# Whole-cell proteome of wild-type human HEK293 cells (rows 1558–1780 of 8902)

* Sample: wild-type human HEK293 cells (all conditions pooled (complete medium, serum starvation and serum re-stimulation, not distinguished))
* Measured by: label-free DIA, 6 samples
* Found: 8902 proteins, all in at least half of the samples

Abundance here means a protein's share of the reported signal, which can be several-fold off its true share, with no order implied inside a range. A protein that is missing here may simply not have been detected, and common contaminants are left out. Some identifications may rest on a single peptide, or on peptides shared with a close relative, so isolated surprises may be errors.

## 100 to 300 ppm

| symbol | protein id | name |
| --- | --- | --- |
| ACAA1 | P09110 | 3-ketoacyl-CoA thiolase, peroxisomal |
| ACAD9 | Q9H845 | Complex I assembly factor ACAD9, mitochondrial |
| ACOT1 | Q86TX2 | Acyl-coenzyme A thioesterase 1 |
| ACTR1B | P42025 | Beta-centractin |
| ADK | P55263 | Adenosine kinase |
| AK3 | Q9UIJ7 | GTP:AMP phosphotransferase AK3, mitochondrial |
| AKAP8L | Q9ULX6 | A-kinase anchor protein 8-like |
| ARB2A | Q8WUF8 | Cotranscriptional regulator ARB2A |
| ARPC3 | O15145 | Actin-related protein 2/3 complex subunit 3 |
| ATP2B1 | P20020 | Plasma membrane calcium-transporting ATPase 1 |
| BCAS2 | O75934 | Pre-mRNA-splicing factor SPF27 |
| BRD4 | O60885 | Bromodomain-containing protein 4 |
| BTF3 | P20290 | Transcription factor BTF3 |
| BZW1 | Q7L1Q6 | eIF5-mimic protein 2 |
| CAMSAP3 | Q9P1Y5 | Calmodulin-regulated spectrin-associated protein 3 |
| CAPN2 | P17655 | Calpain-2 catalytic subunit |
| CAT | P04040 | Catalase |
| CC2D1A | Q6P1N0 | Coiled-coil and C2 domain-containing protein 1A |
| CCDC12 | Q8WUD4 | Coiled-coil domain-containing protein 12 |
| CD2AP | Q9Y5K6 | CD2-associated protein |
| CDYL | Q9Y232 | Chromodomain Y-like protein |
| CHD1 | O14646 | Chromodomain-helicase-DNA-binding protein 1 |
| CHMP1B | Q7LBR1 | Charged multivesicular body protein 1b |
| CLPTM1 | O96005 | Putative lipid scramblase CLPTM1 |
| CNBP | P62633 | CCHC-type zinc finger nucleic acid binding protein |
| CNOT1 | A5YKK6 | CCR4-NOT transcription complex subunit 1 |
| COA6 | Q5JTJ3 | Cytochrome c oxidase assembly factor 6 homolog |
| COMMD6 | Q7Z4G1 | COMM domain-containing protein 6 |
| COPZ1 | P61923 | Coatomer subunit zeta-1 |
| CPNE2 | Q96FN4 | Copine-2 |
| CPNE5 | Q9HCH3 | Copine-5 |
| CSNK2B | P67870 | Casein kinase II subunit beta |
| CTSB | P07858 | Cathepsin B |
| CTTNBP2NL | Q9P2B4 | CTTNBP2 N-terminal-like protein |
| CUL3 | Q13618 | Cullin-3 |
| CXADR | P78310 | Coxsackievirus and adenovirus receptor |
| CYB5B | O43169 | Cytochrome b5 type B |
| CYFIP1 | Q7L576 | Cytoplasmic FMR1-interacting protein 1 |
| DCXR | Q7Z4W1 | L-xylulose reductase |
| DHCR24 | Q15392 | Delta(24)-sterol reductase |
| DHFR | P00374 | Dihydrofolate reductase |
| DMD | P11532 | Dystrophin |
| DNMT1 | P26358 | DNA (cytosine-5)-methyltransferase 1 |
| DPP9 | Q86TI2 | Dipeptidyl peptidase 9 |
| EHD4 | Q9H223 | EH domain-containing protein 4 |
| EHHADH | Q08426 | Peroxisomal bifunctional enzyme |
| EIF2B1 | Q14232 | Translation initiation factor eIF2B subunit alpha |
| ELP1 | O95163 | Elongator complex protein 1 |
| EML4 | Q9HC35 | Echinoderm microtubule-associated protein-like 4 |
| ENY2 | Q9NPA8 | Transcription and mRNA export factor ENY2 |
| EPHB3 | P54753 | Ephrin type-B receptor 3 |
| EPHX1 | P07099 | Epoxide hydrolase 1 |
| ERLIN2 | O94905 | Erlin-2 |
| ETNPPL | Q8TBG4 | Ethanolamine-phosphate phospho-lyase |
| EXOSC10 | Q01780 | Exosome complex component 10 |
| EXOSC5 | Q9NQT4 | Exosome complex component RRP46 |
| FAHD1 | Q6P587 | Oxaloacetate tautomerase FAHD1, mitochondrial |
| FAM136A | Q96C01 | Protein FAM136A |
| FKBP1A | P62942 | Peptidyl-prolyl cis-trans isomerase FKBP1A |
| GAPVD1 | Q14C86 | GTPase-activating protein and VPS9 domain-containing protein 1 |
| GCDH | Q92947 | Glutaryl-CoA dehydrogenase, mitochondrial |
| GFM2 | Q969S9 | Ribosome-releasing factor 2, mitochondrial |
| GNL1 | P36915 | Guanine nucleotide-binding protein-like 1 |
| GNL2 | Q13823 | Nucleolar GTP-binding protein 2 |
| GTF3C3 | Q9Y5Q9 | General transcription factor 3C polypeptide 3 |
| HDGFL2 | Q7Z4V5 | Hepatoma-derived growth factor-related protein 2 |
| HDGFL3 | Q9Y3E1 | Hepatoma-derived growth factor-related protein 3 |
| HTATSF1 | O43719 | 17S U2 SnRNP complex component HTATSF1 |
| HTRA2 | O43464 | Serine protease HTRA2, mitochondrial |
| IWS1 | Q96ST2 | Protein IWS1 homolog |
| KDM1A | O60341 | Lysine-specific histone demethylase 1A |
| KLC2 | Q9H0B6 | Kinesin light chain 2 |
| LAMTOR4 | Q0VGL1 | Ragulator complex protein LAMTOR4 |
| LARP7 | Q4G0J3 | La-related protein 7 |
| LETM1 | O95202 | Mitochondrial proton/calcium exchanger protein |
| LRPAP1 | P30533 | Alpha-2-macroglobulin receptor-associated protein |
| MACF1 | Q9UPN3 | Microtubule-actin cross-linking factor 1, isoforms 1/2/3/4/5 |
| MAD2L1 | Q13257 | Mitotic spindle assembly checkpoint protein MAD2A |
| MDN1 | Q9NU22 | Midasin |
| ME1 | P48163 | NADP-dependent malic enzyme |
| ME2 | P23368 | NAD-dependent malic enzyme, mitochondrial |
| MMTAG2 | Q9BU76 | Multiple myeloma tumor-associated protein 2 |
| MPRIP | Q6WCQ1 | Myosin phosphatase Rho-interacting protein |
| MRPL37 | Q9BZE1 | Large ribosomal subunit protein mL37 |
| MRPL45 | Q9BRJ2 | Large ribosomal subunit protein mL45 |
| MRPL53 | Q96EL3 | Large ribosomal subunit protein mL53 |
| MTCH1 | Q9NZJ7 | Mitochondrial carrier homolog 1 |
| MTDH | Q86UE4 | Protein LYRIC |
| MYO1D | O94832 | Unconventional myosin-Id |
| NDUFAF2 | Q8N183 | NADH dehydrogenase [ubiquinone] 1 alpha subcomplex assembly factor 2 |
| NDUFAF3 | Q9BU61 | NADH dehydrogenase [ubiquinone] 1 alpha subcomplex assembly factor 3 |
| NDUFAF5 | Q5TEU4 | Arginine-hydroxylase NDUFAF5, mitochondrial |
| NDUFB10 | O96000 | NADH dehydrogenase [ubiquinone] 1 beta subcomplex subunit 10 |
| NDUFS7 | O75251 | NADH dehydrogenase [ubiquinone] iron-sulfur protein 7, mitochondrial |
| NDUFV1 | P49821 | NADH dehydrogenase [ubiquinone] flavoprotein 1, mitochondrial |
| NEFM | P07197 | Neurofilament medium polypeptide |
| NIFK | Q9BYG3 | MKI67 FHA domain-interacting nucleolar phosphoprotein |
| NOL9 | Q5SY16 | Polynucleotide 5'-hydroxyl-kinase NOL9 |
| NOP53 | Q9NZM5 | Ribosome biogenesis protein NOP53 |
| NPLOC4 | Q8TAT6 | Nuclear protein localization protein 4 homolog |
| NSFL1C | Q9UNZ2 | NSFL1 cofactor p47 |
| NTPCR | Q9BSD7 | Cancer-related nucleoside-triphosphatase |
| NUP35 | Q8NFH5 | Nucleoporin NUP35 |
| NUP85 | Q9BW27 | Nuclear pore complex protein Nup85 |
| OCRL | Q01968 | Inositol polyphosphate 5-phosphatase OCRL |
| OGT | O15294 | UDP-N-acetylglucosamine--peptide N-acetylglucosaminyltransferase 110 kDa subunit |
| OSBPL11 | Q9BXB4 | Oxysterol-binding protein-related protein 11 |
| OXSR1 | O95747 | Serine/threonine-protein kinase OSR1 |
| PAFAH1B1 | P43034 | Platelet-activating factor acetylhydrolase IB subunit beta |
| PDCD6 | O75340 | Programmed cell death protein 6 |
| PDE9A | O76083 | High affinity cGMP-specific 3',5'-cyclic phosphodiesterase 9A |
| PDS5A | Q29RF7 | Sister chromatid cohesion protein PDS5 homolog A |
| PHC2 | Q8IXK0 | Polyhomeotic-like protein 2 |
| POGZ | Q7Z3K3 | Pogo transposable element with ZNF domain |
| POLR1D | P0DPB6 | DNA-directed RNA polymerases I and III subunit RPAC2 |
| POLR1E | Q9GZS1 | DNA-directed RNA polymerase I subunit RPA49 |
| POLR2D | O15514 | DNA-directed RNA polymerase II subunit RPB4 |
| PPHLN1 | Q8NEY8 | Periphilin-1 |
| PPM1G | O15355 | Protein phosphatase 1G |
| PRKACB | P22694 | cAMP-dependent protein kinase catalytic subunit beta |
| PSMD12 | O00232 | 26S proteasome non-ATPase regulatory subunit 12 |
| PSMD6 | Q15008 | 26S proteasome non-ATPase regulatory subunit 6 |
| PTPN1 | P18031 | Tyrosine-protein phosphatase non-receptor type 1 |
| PYGM | P11217 | Glycogen phosphorylase, muscle form |
| RBM12 | Q9NTZ6 | RNA-binding protein 12 |
| RECQL | P46063 | ATP-dependent DNA helicase Q1 |
| RHEB | Q15382 | GTP-binding protein Rheb |
| RIF1 | Q5UIP0 | Telomere-associated protein RIF1 |
| RP2 | O75695 | Protein XRP2 |
| RPL36A | P83881 | Large ribosomal subunit protein eL42 |
| RPP30 | P78346 | Ribonuclease P protein subunit p30 |
| RPS21 | P63220 | Small ribosomal subunit protein eS21 |
| RRM2 | P31350 | Ribonucleoside-diphosphate reductase subunit M2 |
| RSF1 | Q96T23 | Remodeling and spacing factor 1 |
| S100A11 | P31949 | Protein S100-A11 |
| S100A13 | Q99584 | Protein S100-A13 |
| SAMD1 | Q6SPF0 | Sterile alpha motif domain-containing protein 1 |
| SCAF4 | O95104 | SR-related and CTD-associated factor 4 |
| SEC22B | O75396 | Vesicle-trafficking protein SEC22b |
| SEC23IP | Q9Y6Y8 | SEC23-interacting protein |
| SEC24C | P53992 | Protein transport protein Sec24C |
| SEC31A | O94979 | Protein transport protein Sec31A |
| SETX | Q7Z333 | Probable helicase senataxin |
| SH3GL2 | Q99962 | Endophilin-A1 |
| SMARCD2 | Q92925 | SWI/SNF-related matrix-associated actin-dependent regulator of chromatin subfamily D member 2 |
| SMNDC1 | O75940 | Survival of motor neuron-related-splicing factor 30 |
| SNTB2 | Q13425 | Beta-2-syntrophin |
| SNX2 | O60749 | Sorting nexin-2 |
| SPINT2 | O43291 | Kunitz-type protease inhibitor 2 |
| SRP54 | P61011 | Signal recognition particle subunit SRP54 |
| STOM | P27105 | Stomatin |
| STOML2 | Q9UJZ1 | Stomatin-like protein 2, mitochondrial |
| SUPT4H1 | P63272 | Transcription elongation factor SPT4 |
| TFIP11 | Q9UBB9 | Tuftelin-interacting protein 11 |
| TLN2 | Q9Y4G6 | Talin-2 |
| TOMM40 | O96008 | Mitochondrial import receptor subunit TOM40 homolog |
| TOX4 | O94842 | TOX high mobility group box family member 4 |
| TP53BP1 | Q12888 | TP53-binding protein 1 |
| TSPAN3 | O60637 | Tetraspanin-3 |
| TUBG1 | P23258 | Tubulin gamma-1 chain |
| TXNRD1 | Q16881 | Thioredoxin reductase 1, cytoplasmic |
| UGGT2 | Q9NYU1 | UDP-glucose:glycoprotein glucosyltransferase 2 |
| UMPS | P11172 | Uridine 5'-monophosphate synthase |
| UNC45A | Q9H3U1 | Protein unc-45 homolog A |
| URB1 | O60287 | Nucleolar pre-ribosomal-associated protein 1 |
| USP10 | Q14694 | Ubiquitin carboxyl-terminal hydrolase 10 |
| VIRMA | Q69YN4 | Protein virilizer homolog |
| VPS29 | Q9UBQ0 | Vacuolar protein sorting-associated protein 29 |
| XAB2 | Q9HCS7 | Pre-mRNA-splicing factor SYF1 |
| ZC3H13 | Q5T200 | Zinc finger CCCH domain-containing protein 13 |
| ZC3H14 | Q6PJT7 | Zinc finger CCCH domain-containing protein 14 |

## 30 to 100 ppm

| gene name | protein id | name |
| --- | --- | --- |
| ACTN1 | P12814 | Alpha-actinin-1 |
| ADNP | Q9H2P0 | Activity-dependent neuroprotector homeobox protein |
| ANXA11 | P50995 | Annexin A11 |
| ARID1A | O14497 | AT-rich interactive domain-containing protein 1A |
| ASAH1 | Q13510 | Acid ceramidase |
| ATP6V1F | Q16864 | V-type proton ATPase subunit F |
| BCL7B | Q9BQE9 | B-cell CLL/lymphoma 7 protein family member B |
| CALCOCO2 | Q13137 | Calcium-binding and coiled-coil domain-containing protein 2 |
| CAPNS1 | P04632 | Calpain small subunit 1 |
| CASK | O14936 | Peripheral plasma membrane protein CASK |
| CBX8 | Q9HC52 | Chromobox protein homolog 8 |
| CDV3 | Q9UKY7 | Protein CDV3 homolog |
| CLPP | Q16740 | ATP-dependent Clp protease proteolytic subunit, mitochondrial |
| CPNE1 | Q99829 | Copine-1 |
| CSK | P41240 | Tyrosine-protein kinase CSK |
| DNAJC3 | Q13217 | DnaJ homolog subfamily C member 3 |
| ELAC2 | Q9BQ52 | Zinc phosphodiesterase ELAC protein 2 |
| GLG1 | Q92896 | Golgi apparatus protein 1 |
| GSN | P06396 | Gelsolin |
| IDH1 | O75874 | Isocitrate dehydrogenase [NADP] cytoplasmic |
| ITPA | Q9BY32 | Inosine triphosphate pyrophosphatase |
| KHDRBS3 | O75525 | KH domain-containing, RNA-binding, signal transduction-associated protein 3 |
| KIF1A | Q12756 | Kinesin-like protein KIF1A |
| LGR4 | Q9BXB1 | Leucine-rich repeat-containing G-protein coupled receptor 4 |
| LIFR | P42702 | Leukemia inhibitory factor receptor |
| LIN28B | Q6ZN17 | Protein lin-28 homolog B |
| MACROH2A2 | Q9P0M6 | Core histone macro-H2A.2 |
| MAP2K1 | Q02750 | Dual specificity mitogen-activated protein kinase kinase 1 |
| MCTS1 | Q9ULC4 | Malignant T-cell-amplified sequence 1 |
| MPHOSPH10 | O00566 | U3 small nucleolar ribonucleoprotein protein MPP10 |
| MSH2 | P43246 | DNA mismatch repair protein Msh2 |
| MYO1B | O43795 | Unconventional myosin-Ib |
| NBR1 | Q14596 | Next to BRCA1 gene 1 protein |
| NCBP3 | Q53F19 | Nuclear cap-binding protein subunit 3 |
| NECTIN2 | Q92692 | Nectin-2 |
| NIF3L1 | Q9GZT8 | NIF3-like protein 1 |
| NOL10 | Q9BSC4 | Nucleolar protein 10 |
| NOL6 | Q9H6R4 | Nucleolar protein 6 |
| PIP4K2C | Q8TBX8 | Phosphatidylinositol 5-phosphate 4-kinase type-2 gamma |
| POLR2G | P62487 | DNA-directed RNA polymerase II subunit RPB7 |
| PRKAR1B | P31321 | cAMP-dependent protein kinase type I-beta regulatory subunit |
| RBX1 | P62877 | E3 ubiquitin-protein ligase RBX1 |
| RETREG3 | Q86VR2 | Reticulophagy regulator 3 |
| RETSAT | Q6NUM9 | All-trans-retinol 13,14-reductase |
| RNPC3 | Q96LT9 | RNA-binding region-containing protein 3 |
| RPRD1B | Q9NQG5 | Regulation of nuclear pre-mRNA domain-containing protein 1B |
| SAP30BP | Q9UHR5 | SAP30-binding protein |
| TAX1BP1 | Q86VP1 | Tax1-binding protein 1 |
| TIMM23 | O14925 | Mitochondrial import inner membrane translocase subunit Tim23 |
| TMEM59 | Q9BXS4 | Transmembrane protein 59 |
| UAP1 | Q16222 | UDP-N-acetylhexosamine pyrophosphorylase |
| UBTF | P17480 | Nucleolar transcription factor 1 |